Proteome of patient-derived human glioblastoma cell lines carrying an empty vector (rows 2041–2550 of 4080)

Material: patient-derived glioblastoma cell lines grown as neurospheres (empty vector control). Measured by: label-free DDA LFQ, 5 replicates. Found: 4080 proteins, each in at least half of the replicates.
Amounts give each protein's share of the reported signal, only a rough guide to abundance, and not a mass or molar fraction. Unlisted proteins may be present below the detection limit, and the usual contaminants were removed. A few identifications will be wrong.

gene	share (ppm)	found in
IGFBP3	62	5/5
MRPL38	62	5/5
BCAS2	62	5/5
ABI1	62	5/5
TRIM9	62	5/5
MTCH1	62	4/5
TACO1	62	5/5
RAB18	62	5/5
CUL3	62	5/5
DNPH1	61	5/5
GADD45GIP1	61	5/5
ROCK2	61	5/5
HAGH	61	5/5
CD2BP2	61	5/5
NDUFS4	61	3/5
GABARAPL2	61	5/5
COQ9	61	5/5
UFD1	61	5/5
TPPP3	61	3/5
ZFR	61	5/5
CXADR	61	5/5
PGPEP1	61	5/5
SEL1L	61	5/5
EPS15L1	61	5/5
NT5E	61	3/5
PTPN1	61	5/5
OAT	61	5/5
EIF2B3	61	5/5
MRPL13	61	5/5
PCBP4	61	5/5
OSBPL8	61	5/5
PPCS	61	4/5
MAP1A	61	4/5
EBP	61	4/5
CERS2	60	5/5
TTC1	60	5/5
DYNLT3	60	5/5
ANXA11	60	4/5
ATP5MJ	60	4/5
MRPS31	60	5/5
OGA	60	5/5
KIFBP	60	5/5
IFT70B/IFT70A	60	3/5
ATP6V1D	60	5/5
GMPR2	60	5/5
ZRANB2	60	5/5
PSMG1	60	5/5
GATAD2A	60	5/5
BROX	59	5/5
SUPT4H1	59	4/5
DLG1	59	5/5
RPE	59	5/5
NDUFAB1	59	5/5
DIS3	59	5/5
LIN7C	59	4/5
PRPF39	59	5/5
MAGT1	59	5/5
CORO7	59	5/5
SLC35F6	59	5/5
FOXK1	59	5/5
IRF2BP2	59	5/5
GYG1	59	4/5
USP9X	59	5/5
CHORDC1	59	5/5
VPS33B	59	4/5
PSMB9	59	5/5
CHMP4A	59	4/5
FADS2	59	5/5
SOX9	59	4/5
NUP98	59	5/5
ACADSB	59	5/5
RBM15	58	5/5
NIFK	58	5/5
PPP4R3A	58	5/5
SELENOF	58	5/5
ZFPL1	58	5/5
C11orf54	58	5/5
NUDT9	58	5/5
DBT	58	5/5
GABARAP/GABARAPL1	58	4/5
CTNNA2	58	4/5
MRPL45	58	5/5
PYCR1	58	5/5
MEOX2	58	5/5
CARMIL1	58	4/5
CDK11B	58	5/5
MTA1	58	5/5
CNOT1	58	5/5
POLR2A	58	5/5
GLRX	58	5/5
PRRC2A	58	5/5
NCOR1	58	5/5
MYOF	58	5/5
ADNP	58	5/5
C9orf78	58	5/5
MRPS17	58	5/5
MRRF	58	5/5
DST	58	5/5
NDUFS7	57	5/5
CNOT2	57	5/5
TXLNA	57	5/5
CTDSPL2	57	5/5
PRKAG1	57	5/5
YY1	57	5/5
LARP1	57	5/5
AKAP8L	57	5/5
BPNT2	57	4/5
PAXBP1	57	5/5
TKFC	57	5/5
RHBDD2	57	5/5
NFIB	57	5/5
MRPS34	57	5/5
IFIT5	57	5/5
CERS1	57	5/5
TMED1	57	5/5
CCDC88A	57	4/5
SLC25A25	57	5/5
FN3KRP	57	5/5
ZNF384	57	5/5
GSK3B	57	5/5
PDCD10	57	5/5
PRPSAP2	57	5/5
GPHN	57	5/5
GNPNAT1	57	5/5
ACADS	57	4/5
DOCK1	57	5/5
MRPS7	57	5/5
FDXR	57	5/5
EPN1	57	5/5
HACD2	56	5/5
RBSN	56	5/5
COL6A1	56	5/5
LZIC	56	5/5
CLTCL1	56	5/5
DCUN1D1	56	5/5
VAMP3	56	3/5
ABI2	56	4/5
UFL1	56	5/5
NUMB	56	5/5
LIMD1	56	5/5
MAU2	56	5/5
LSM1	56	5/5
IST1	56	5/5
TMX2	56	4/5
GET4	56	5/5
TMA7	56	5/5
PPM1F	56	5/5
TOLLIP	56	5/5
EXOSC6	56	5/5
ESYT1	56	5/5
SEC63	56	5/5
NOC2L	56	5/5
NFS1	56	5/5
PPM1B	56	5/5
INTS10	55	5/5
GPD1L	55	5/5
UBQLN2	55	5/5
SMARCE1	55	5/5
MYO6	55	5/5
SLC27A3	55	4/5
OAS3	55	5/5
CNOT11	55	4/5
ISOC1	55	5/5
RHOG	55	5/5
FAM98A	55	5/5
ATP6V1F	55	5/5
RBM28	55	5/5
CTCF	55	5/5
MRPL46	55	5/5
OSBPL3	55	5/5
SUMO3	55	4/5
C19orf53	55	3/5
CNPY3	55	5/5
KDM5C	55	3/5
NAXD	55	5/5
MINPP1	55	5/5
EXOSC10	55	5/5
NDRG2	55	3/5
CCDC50	55	4/5
LNPEP	55	5/5
SCAMP1	55	5/5
GAPVD1	55	5/5
WNK1	55	5/5
EMC8	55	5/5
PQBP1	55	4/5
MSMO1	55	3/5
STAU1	54	5/5
GRSF1	54	5/5
FECH	54	4/5
DOHH	54	5/5
SGPL1	54	5/5
TMEM97	54	5/5
CAB39	54	5/5
CIAO3	54	5/5
TJP1	54	5/5
BZW2	54	5/5
BDH1	54	4/5
L2HGDH	54	5/5
CERT1	54	5/5
OLIG2	54	3/5
PPP1R12A	54	5/5
TMEM11	54	4/5
MPI	54	5/5
PPP2R5E	54	5/5
SPC24	54	4/5
HSPA13	54	5/5
RAB35	54	5/5
PHF6	54	5/5
CAMK2G	54	5/5
SMC2	54	5/5
SCAMP2	54	5/5
KYAT1	54	5/5
NELFE	53	4/5
SDF2L1	53	5/5
NOL3	53	5/5
RPP30	53	5/5
THOC3	53	5/5
HLTF	53	5/5
THOC6	53	5/5
MEPCE	53	5/5
EEFSEC	53	5/5
SUN1	53	5/5
CRYL1	53	5/5
CPSF2	53	5/5
DNAJA3	53	5/5
FIP1L1	53	5/5
HIBCH	53	5/5
KPNA2	53	5/5
JAGN1	53	5/5
CWC27	53	5/5
GNE	53	5/5
CLCN7	53	3/5
TUBB4A	53	5/5
KPNA1	53	5/5
IPO8	53	5/5
CIAO2B	53	5/5
CCDC134	53	5/5
CTH	53	5/5
CEP170	53	5/5
RSL1D1	53	5/5
RCOR1	53	5/5
BRCC3	53	5/5
PRPF38A	52	5/5
UBR7	52	5/5
SCRIB	52	5/5
PRPSAP1	52	5/5
BPGM	52	5/5
LANCL2	52	5/5
UBLCP1	52	5/5
SLC25A22	52	5/5
PITPNA	52	5/5
PCBD1	52	4/5
SLTM	52	5/5
RAB3GAP1	52	5/5
RNF126	52	5/5
MRPL49	52	5/5
SLC2A1	52	5/5
XPO7	52	5/5
LRP1	52	5/5
DCLK2	52	5/5
NAGLU	52	5/5
ERLIN1	52	5/5
B3GLCT	52	5/5
EFL1	52	5/5
NUDCD3	52	5/5
DBR1	52	5/5
CASP7	52	4/5
THOC2	51	5/5
STAMBP	51	5/5
RBM12B	51	5/5
SLC25A20	51	4/5
SCO1	51	3/5
TMEM214	51	5/5
IDI1	51	5/5
EIF1B	51	5/5
EMC2	51	5/5
NUDT16	51	5/5
NFIA	51	5/5
UBXN1	51	4/5
MEMO1	51	5/5
MRPS30	51	5/5
SMARCA1	51	5/5
MLH1	51	5/5
ERGIC2	51	5/5
AASDHPPT	51	5/5
UCHL3	51	5/5
GNA13	51	5/5
CARM1	51	5/5
ARMT1	51	5/5
DNAJC7	51	5/5
SPAG9	50	5/5
GNL3	50	5/5
POP1	50	5/5
MRPL14	50	5/5
ITGB8	50	5/5
RAB3GAP2	50	5/5
DOCK7	50	5/5
ATXN2	50	4/5
NPC1	50	5/5
NUP54	50	5/5
EXOSC4	50	5/5
NUP160	50	5/5
EXOSC5	50	5/5
ASH2L	50	5/5
PRP4K	50	5/5
STK39	50	5/5
SELENOH	50	4/5
CUL2	50	5/5
ABCB7	50	5/5
ZNF326	50	5/5
NRCAM	50	5/5
RBM26	50	5/5
MTFR1L	50	5/5
IGF2R	50	5/5
GNAQ	49	5/5
TIA1	49	5/5
SMAD1	49	5/5
GOLPH3	49	4/5
LCLAT1	49	5/5
RNF40	49	5/5
BCKDHB	49	5/5
CCS	49	4/5
XAB2	49	5/5
FDX2	49	3/5
MRPL53	49	5/5
SMARCB1	49	5/5
PNPT1	49	5/5
PTPN23	49	5/5
VPS26B	49	5/5
DCK	49	5/5
RAB4B	49	5/5
EXOSC7	49	5/5
ARIH1	49	5/5
CWC15	49	5/5
POLR2E	49	5/5
MRPL24	49	5/5
UHRF1	49	5/5
ADGRE5	49	5/5
EXOSC2	49	5/5
PCNP	49	5/5
LEMD3	49	5/5
CUL5	49	5/5
WBP2	49	5/5
MRPL9	49	5/5
CKS1B	49	4/5
CCDC12	49	5/5
IDE	49	5/5
CAPN5	48	5/5
CYRIB	48	5/5
SFSWAP	48	5/5
RNASEH2B	48	5/5
PANK4	48	5/5
SYMPK	48	5/5
FKBP15	48	5/5
AFDN	48	5/5
DDX18	48	5/5
ZNF512	48	5/5
RBBP5	48	5/5
GALE	48	5/5
FAHD1	48	5/5
TRMT61A	48	5/5
MRPL11	48	5/5
TLE1	48	5/5
DNM1	48	5/5
SORT1	48	5/5
PES1	48	5/5
METAP1	48	4/5
PCCB	48	5/5
DHTKD1	48	5/5
THEM6	48	5/5
DIMT1	48	5/5
LDLR	48	3/5
EXOSC3	48	5/5
CLPX	48	5/5
MRPL30	48	5/5
GIPC1	48	5/5
CLPTM1	48	5/5
MRPL22	47	5/5
CDK13	47	5/5
TP53BP1	47	5/5
TAP2	47	5/5
TANC1	47	4/5
TMX4	47	5/5
CDKN1B	47	5/5
JAG1	47	5/5
RABEP2	47	5/5
DNAAF5	47	5/5
ATPAF2	47	5/5
ALDH5A1	47	4/5
SCRN2	47	5/5
DDX50	47	5/5
PPP2CB	47	4/5
GRWD1	47	5/5
ANKMY2	47	5/5
NUFIP2	47	5/5
PREPL	47	5/5
PCIF1	47	5/5
STRN4	47	5/5
DRG1	47	5/5
GFER	47	5/5
EXOSC1	47	5/5
RNMT	47	5/5
SLC27A1	47	5/5
EHMT2	47	4/5
TMOD3	47	5/5
ACOT8	47	5/5
MRPL41	46	5/5
TRIM56	46	5/5
MCMBP	46	5/5
MAPT	46	3/5
NDUFA11	46	4/5
MRPL48	46	5/5
ACY1	46	5/5
CACTIN	46	5/5
SEC16A	46	5/5
CDK2	46	4/5
RIMOC1	46	5/5
PPOX	46	5/5
RAD50	46	5/5
KIF5C	46	5/5
SEC14L2	46	5/5
AKT1	46	5/5
TP53RK	46	5/5
CD63	46	3/5
NUBP1	45	5/5
COPG2	45	5/5
DFFA	45	5/5
RSF1	45	5/5
PPP6R1	45	5/5
EIF2B2	45	5/5
SLC4A1AP	45	5/5
EARS2	45	5/5
CLINT1	45	5/5
ZNF428	45	5/5
CNOT9	45	5/5
TMED5	45	5/5
MKI67	45	3/5
NTPCR	45	5/5
GNPAT	45	4/5
RSU1	45	5/5
EP300	45	5/5
TIMM21	45	5/5
NPC2	45	5/5
IDUA	45	5/5
PELP1	45	5/5
NOL10	45	3/5
BAG5	45	5/5
MRPL40	45	5/5
ADO	45	5/5
RNF114	45	5/5
NOSIP	45	5/5
LAMTOR2	45	5/5
TRIM25	45	5/5
LARP7	45	5/5
MRPL43	45	5/5
YARS2	45	5/5
GMPPB	45	5/5
XXYLT1	45	5/5
EHD1	45	5/5
MRPL1	44	5/5
DPF3	44	5/5
CLASP2	44	5/5
LMAN2L	44	5/5
CEND1	44	3/5
NDUFAF2	44	4/5
ANKRD44	44	4/5
SH3GLB2	44	5/5
RFC4	44	5/5
SARS2	44	5/5
URGCP	44	3/5
LYAR	44	5/5
GFUS	44	5/5
PHAX	44	5/5
ITPR3	44	5/5
SIN3A	44	5/5
SYNE2	44	5/5
RPRD1A	44	5/5
MED14	44	5/5
NT5C3A	44	5/5
ALDH2	44	3/5
ATP6V1C1	44	5/5
DCTN4	44	5/5
ZBTB20	44	5/5
UBE2E1	44	5/5
ELAC2	44	5/5
DRG2	44	5/5
ACP2	44	5/5
FAM136A	44	5/5
MRPS26	44	5/5
MRPL19	44	5/5
MOV10	44	4/5
NUP88	43	5/5
NAPG	43	5/5
LMF2	43	5/5
COQ6	43	5/5
PTK7	43	5/5
ADISSP	43	5/5
PREB	43	5/5
COQ5	43	5/5
GTPBP4	43	5/5
CUL4A	43	5/5
ANKFY1	43	5/5
OXA1L	43	5/5
AGO2	43	5/5
NACC1	43	5/5
TMEM14C	43	5/5
GNPDA2	43	4/5
DUSP3	43	4/5
VASP	43	5/5
POGLUT3	43	5/5